Methanococcus maripaludis Thioredoxin:Glutaredoxin:Thioredoxins/glutaredoxi n (MMP1635) [Q6LWS1]

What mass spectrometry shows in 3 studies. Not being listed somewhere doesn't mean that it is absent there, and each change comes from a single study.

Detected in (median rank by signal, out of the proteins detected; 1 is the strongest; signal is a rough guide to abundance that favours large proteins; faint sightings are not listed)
• cultured cells  no. 300 of 730 (3 studies, 180 to 660)
• cultured cells (Methanococcus maripaludis with Desulfovibrio vulgaris)  no. 1100 of 3000 (1 study)

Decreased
• HR2 coculture sample 300 vs ancestral coculture [syntrophic coculture of Methanococcus maripaludis and Desulfovibrio vulgaris]: 1.8× (n=5)